Title: SAOUHSC_01349 (Uncharacterized protein SAOUHSC_01349), Staphylococcus aureus

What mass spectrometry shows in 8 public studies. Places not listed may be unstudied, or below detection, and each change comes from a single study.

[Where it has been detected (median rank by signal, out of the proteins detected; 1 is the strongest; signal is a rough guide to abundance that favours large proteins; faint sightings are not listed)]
- cultured cells: #620 of 1500 (7 studies, 510 to 1100)

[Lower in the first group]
- monensin-resistant mutant 2 vs susceptible parent strain [Staphylococcus aureus USA300 JE2 strains grown in Mueller-Hinton broth]: 1.6x (n=2)
- monensin-resistant mutant 3 vs susceptible parent strain [Staphylococcus aureus USA300 JE2 strains grown in Mueller-Hinton broth]: 1.5x (n=2)
- monensin-resistant mutant 4 vs susceptible parent strain [Staphylococcus aureus USA300 JE2 strains grown in Mueller-Hinton broth]: 1.4x (n=2)